# Danio rerio denr – Density-regulated protein

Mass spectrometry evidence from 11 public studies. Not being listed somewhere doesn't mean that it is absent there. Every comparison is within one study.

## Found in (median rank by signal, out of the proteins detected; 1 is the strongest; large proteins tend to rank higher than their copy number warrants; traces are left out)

- brain; #500 of 800 (1 study)
- liver; #1500 of 5200 (1 study)
- retina; #920 of 1300 (1 study)
- embryo; #2000 of 5700 (2 studies)
- ventricle; #1900 of 5000 (1 study)
- atrium; #2200 of 5300 (1 study)
- endothelial cells; #1300 of 2000 (1 study)
- sperm; #2100 of 4700 (1 study)
- larval trunk; #2400 of 5700 (1 study)
- PAC2 cells; #3400 of 6400 (1 study)
- larva; #3700 of 6000 (1 study)